Lipid changes in mouse bone marrow-derived macrophages after 24 h of TLR3 stimulation (1 to 180 of 361)

Macrophages differentiated from C57BL/6J mouse bone marrow were treated for 24 h with a TLR3 ligand and compared with macrophages given only a medium change. TLR3 recognises double-stranded RNA and signals through the adaptor TRIF, strongly inducing type I interferons. Lipids were quantified per cell by targeted direct-infusion mass spectrometry.

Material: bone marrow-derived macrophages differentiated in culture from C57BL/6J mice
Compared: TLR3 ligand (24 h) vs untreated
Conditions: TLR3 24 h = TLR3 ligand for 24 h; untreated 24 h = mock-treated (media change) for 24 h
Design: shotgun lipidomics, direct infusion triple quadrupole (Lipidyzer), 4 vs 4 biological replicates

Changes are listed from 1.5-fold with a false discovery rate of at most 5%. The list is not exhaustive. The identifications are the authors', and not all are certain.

Of 610 compounds compared, 320 were higher and 41 lower in “TLR3 24 h” than in “untreated 24 h”.

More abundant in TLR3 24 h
CE 20:1; 81×, 4/4 agree
CE 22:5; 63×, 4/4 agree
CE 20:3; 34×, 4/4 agree
CE 18:1; 26×, 4/4 agree
CE 18:0; 26×, 4/4 agree
CE 14:0; 24×, 4/4 agree
TG 18:0_40:6; 15×, 4/4 agree
CE 22:6; 13×, 4/4 agree
TG 22:5_36:1; 12×, 4/4 agree
TG 18:1_40:5; 11×, 4/4 agree
TG 18:1_40:4; 11×, 4/4 agree
CE 15:0; 10×, 4/4 agree
CE 17:0; 10×, 4/4 agree
CE 16:0; 9.8×, 4/4 agree
TG 18:1_40:6; 9.6×, 4/4 agree
TG 22:6_36:1; 9.3×, 4/4 agree
TG 22:6_34:0; 9.1×, 4/4 agree
TG 22:4_34:1; 8.9×, 4/4 agree
TG 22:4_34:0; 8.9×, 4/4 agree
TG 22:6_33:1; 8.4×, 4/4 agree
CE 20:0; 8.3×, 4/4 agree
TG 22:5_34:0; 8.2×, 4/4 agree
TG 16:0_40:5; 8×, 4/4 agree
TG 18:0_38:4; 7.6×, 4/4 agree
TG 16:0_40:4; 7.6×, 4/4 agree
TG 18:0_38:5; 7.4×, 4/4 agree
TG 18:0_38:6; 7.3×, 4/4 agree
TG 22:5_36:2; 6.9×, 4/4 agree
TG 20:4_36:1; 6.8×, 4/4 agree
CE 20:5; 6.7×, 4/4 agree
TG 22:5_34:1; 6.7×, 4/4 agree
TG 18:1_38:4; 6.6×, 4/4 agree
TG 16:0_40:6; 6.5×, 4/4 agree
TG 20:4_36:0; 6×, 4/4 agree
TG 22:6_34:1; 5.9×, 4/4 agree
TG 20:3_36:1; 5.9×, 4/4 agree
TG 22:4_32:0; 5.9×, 4/4 agree
CE 16:1; 5.8×, 4/4 agree
TG 18:1_38:5; 5.8×, 4/4 agree
TG 22:5_32:0; 5.5×, 4/4 agree
CE 18:2; 5.4×, 4/4 agree
TG 22:6_36:2; 5.3×, 4/4 agree
TG 18:1_40:7; 5.3×, 4/4 agree
TG 22:6_32:0; 5.3×, 4/4 agree
TG 20:3_36:2; 5.3×, 4/4 agree
TG 16:0_37:4; 5.2×, 4/4 agree
TG 16:0_38:4; 5.2×, 4/4 agree
CE 20:4; 5.2×, 4/4 agree
TG 18:1_40:2; 5.1×, 4/4 agree
TG 22:4_36:2; 5.1×, 4/4 agree
TG 18:0_38:3; 5.1×, 4/4 agree
TG 18:1_38:3; 5.1×, 4/4 agree
TG 18:1_38:6; 4.9×, 4/4 agree
TG 18:1_40:1; 4.9×, 4/4 agree
TG 20:4_36:2; 4.9×, 4/4 agree
TG 18:1_37:4; 4.8×, 4/4 agree
TG 22:5_32:1; 4.6×, 4/4 agree
TG 16:0_40:7; 4.4×, 4/4 agree
TG 18:0_36:4; 4.4×, 4/4 agree
TG 16:0_38:6; 4.4×, 4/4 agree
TG 18:0_36:3; 4.4×, 4/4 agree
TG 16:0_38:5; 4.4×, 4/4 agree
DG 20:0_20:0; 4.3×, 4/4 agree
TG 20:4_34:0; 4.3×, 4/4 agree
TG 20:3_34:1; 4.2×, 4/4 agree
Cer 18:1;O2/24:1; 4.2×, 4/4 agree
TG 16:0_37:3; 4.2×, 4/4 agree
TG 18:1_36:3; 4×, 4/4 agree
TG 20:2_36:2; 4×, 4/4 agree
TG 20:3_34:0; 4×, 4/4 agree
TG 20:3_32:0; 3.9×, 4/4 agree
TG 14:0_38:4; 3.9×, 4/4 agree
TG 16:0_40:3; 3.8×, 4/4 agree
TG 20:2_36:1; 3.8×, 4/4 agree
TG 18:2_33:0; 3.8×, 4/4 agree
TG 18:2_36:1; 3.8×, 4/4 agree
TG 18:1_36:4; 3.8×, 4/4 agree
Cer 18:1;O2/16:0; 3.7×, 4/4 agree
PC 14:0/22:4; 3.7×, 4/4 agree
TG 16:0_38:3; 3.6×, 4/4 agree
TG 18:2_36:0; 3.6×, 4/4 agree
TG 20:4_34:1; 3.6×, 4/4 agree
TG 14:0_36:3; 3.5×, 4/4 agree
Cer 18:1;O2/22:1; 3.5×, 4/4 agree
TG 16:0_40:2; 3.5×, 4/4 agree
TG 14:0_35:2; 3.5×, 4/4 agree
TG 16:0_40:1; 3.4×, 4/4 agree
TG 18:1_37:3; 3.4×, 4/4 agree
TG 20:2_34:0; 3.4×, 4/4 agree
PC 18:0/22:4; 3.3×, 4/4 agree
TG 16:1_38:4; 3.3×, 4/4 agree
TG 18:1_38:0; 3.3×, 4/4 agree
Cer 18:0;O2/16:0; 3.3×, 4/4 agree
TG 14:0_38:5; 3.3×, 4/4 agree
PC 14:0/22:5; 3.3×, 4/4 agree
TG 20:4_32:0; 3.2×, 4/4 agree
TG 20:3_32:1; 3.2×, 4/4 agree
TG 18:2_36:2; 3.2×, 4/4 agree
TG 20:2_34:1; 3.2×, 4/4 agree
Cer 18:0;O2/24:1; 3.2×, 4/4 agree
TG 14:0_35:1; 3.2×, 4/4 agree
TG 22:6_32:1; 3.2×, 4/4 agree
TG 20:0_36:2; 3.1×, 4/4 agree
TG 18:0_38:2; 3.1×, 4/4 agree
TG 18:1_37:2; 3×, 4/4 agree
TG 18:1_37:1; 2.9×, 4/4 agree
TG 16:0_36:3; 2.9×, 4/4 agree
TG 20:1_36:2; 2.9×, 4/4 agree
PC 18:0/22:5; 2.9×, 4/4 agree
TG 20:1_36:1; 2.9×, 4/4 agree
Hex2Cer 16:0; 2.9×, 4/4 agree
TG 18:2_34:0; 2.8×, 4/4 agree
PC 16:0/22:4; 2.8×, 4/4 agree
TG 16:0_38:0; 2.8×, 4/4 agree
TG 18:1_38:2; 2.8×, 4/4 agree
TG 16:0_37:2; 2.8×, 4/4 agree
PC 14:0/20:4; 2.7×, 4/4 agree
TG 20:2_32:0; 2.7×, 4/4 agree
Cer 18:1;O2/18:0; 2.7×, 4/4 agree
TG 14:0_38:2; 2.7×, 4/4 agree
TG 20:2_34:2; 2.7×, 4/4 agree
TG 20:4_32:1; 2.7×, 4/4 agree
PC 18:0/20:4; 2.7×, 4/4 agree
TG 16:0_36:4; 2.7×, 4/4 agree
CE 18:3; 2.7×, 4/4 agree
TG 20:2_32:1; 2.7×, 4/4 agree
HexCer with a 24:1 acyl chain; 2.6×, 4/4 agree
TG 18:2_35:1; 2.6×, 4/4 agree
TG 18:1_35:0; 2.6×, 4/4 agree

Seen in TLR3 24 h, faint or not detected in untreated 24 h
CE 20:2; 4/4 replicates
CE 22:4; 4/4 replicates
CE 22:1; 4/4 replicates
CE 24:1; 4/4 replicates
CE 22:2; 4/4 replicates
CE 24:0; 4/4 replicates
CE 22:0; 4/4 replicates
TG 18:0_40:7; 4/4 replicates
CE 14:1; 4/4 replicates
TG 22:5_30:0; 4/4 replicates

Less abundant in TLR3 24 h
DG 16:0_16:1; 2.9×, 4/4 agree
PE O-16:0/16:0; 2.6×, 4/4 agree
LPE 16:0; 2.6×, 4/4 agree
DG 16:1_18:1; 2.5×, 4/4 agree
LPE 18:1; 2.1×, 4/4 agree
DG 16:0_16:0; 2.1×, 4/4 agree
DG 14:0_16:0; 2.1×, 4/4 agree
PE O-16:0/16:1; 2.1×, 4/4 agree
PE 18:1/20:3; 2×, 4/4 agree
DG 18:1_18:1; 2×, 4/4 agree
PE 18:1/18:3; 2×, 4/4 agree
PE O-16:0/18:1; 2×, 4/4 agree
LPC 16:1; 2×, 4/4 agree
PE 18:1/20:5; 1.9×, 3/3 agree
PE 16:0/16:1; 1.9×, 4/4 agree
PE O-16:0/18:0; 1.9×, 4/4 agree
PE O-16:0/20:2; 1.8×, 4/4 agree
PE O-16:0/20:1; 1.8×, 4/4 agree
PE 14:0/16:1; 1.8×, 4/4 agree
PE 16:0/20:3; 1.8×, 4/4 agree
PE 18:1/18:2; 1.8×, 4/4 agree
TG 20:5_36:2; 1.8×, 4/4 agree
PE P-16:0/16:0; 1.8×, 4/4 agree
LPC 16:0; 1.8×, 4/4 agree
PE 16:0/20:5; 1.6×, 3/3 agree
PE P-18:1/16:1; 1.6×, 4/4 agree
PE 18:1/18:1; 1.6×, 4/4 agree
PE 18:1/16:1; 1.6×, 4/4 agree
TG 16:1_32:1; 1.6×, 4/4 agree
LPE 16:1; 1.6×, 4/4 agree
DG 16:0_18:1; 1.6×, 4/4 agree
LPE 18:2; 1.6×, 4/4 agree
PE 18:1/20:2; 1.6×, 4/4 agree
PE O-16:0/20:3; 1.5×, 4/4 agree
LPC 18:1; 1.5×, 4/4 agree
PE P-16:0/16:1; 1.5×, 4/4 agree
PE P-16:0/18:3; 1.5×, 4/4 agree
PC 18:1/14:1; 1.5×, 4/4 agree
PE 16:0/18:2; 1.5×, 4/4 agree
TG 16:1_32:0; 1.5×, 4/4 agree

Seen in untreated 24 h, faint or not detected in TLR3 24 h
PE 16:0/22:2; 4/4 replicates

Cholesteryl esters rise most, together with triacylglycerols carrying long polyunsaturated chains such as docosahexaenoate and docosapentaenoate. Lysophospholipids, several ether-linked PE species and some diacylglycerols fall. Cholesteryl esters are scarce in resting macrophages, which inflates their fold changes.